# secY (Protein translocase subunit SecY) in Bacteroides thetaiotaomicron

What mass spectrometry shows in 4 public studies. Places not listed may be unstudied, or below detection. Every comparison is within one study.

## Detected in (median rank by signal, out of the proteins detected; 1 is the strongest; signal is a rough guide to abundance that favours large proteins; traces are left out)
- cultured cells | rank 590 of 2000 (3 studies, 220 to 1200)
- cultured cells (Bacteroides thetaiotaomicron with Agathobacter rectalis) | rank 1400 of 2000 (1 study)

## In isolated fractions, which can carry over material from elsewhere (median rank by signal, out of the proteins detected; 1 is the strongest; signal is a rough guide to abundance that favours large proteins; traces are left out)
- cultured cells, membranes | rank 46 of 3200 (1 study)

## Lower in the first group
- rokA (glucokinase) deletion vs wild type, in whole cells of Bacteroides thetaiotaomicron VPI-5482: 1.5-fold (n=5)
- rokA deletion in ppGpp0 background vs ppGpp0 alone, in whole cells of Bacteroides thetaiotaomicron VPI-5482: 1.5-fold (n=6)